== Q69DK8 (Complement C1s subcomponent) in Sus scrofa ==

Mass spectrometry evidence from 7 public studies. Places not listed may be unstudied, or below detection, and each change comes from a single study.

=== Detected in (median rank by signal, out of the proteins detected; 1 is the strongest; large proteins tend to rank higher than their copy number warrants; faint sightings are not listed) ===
• cerebrospinal fluid; no. 69 of 740 (1 study)
• artery; no. 730 of 2100 (1 study)
• lung; no. 1400 of 6100 (1 study)
• skeletal muscle; no. 1100 of 2100 (1 study)
• endometrium; no. 1900 of 5100 (1 study)
• breast; no. 1400 of 2200 (1 study)
• caudate nucleus; no. 3000 of 5100 (1 study)

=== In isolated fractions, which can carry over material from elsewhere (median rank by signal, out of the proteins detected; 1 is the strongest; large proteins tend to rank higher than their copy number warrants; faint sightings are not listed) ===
• blood serum, depleted of abundant proteins; no. 82 of 390 (1 study)

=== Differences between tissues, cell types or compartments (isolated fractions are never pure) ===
• jejunum vs proximal colon [gastrointestinal mucus of adult pig]: 1.7× lower (n=3)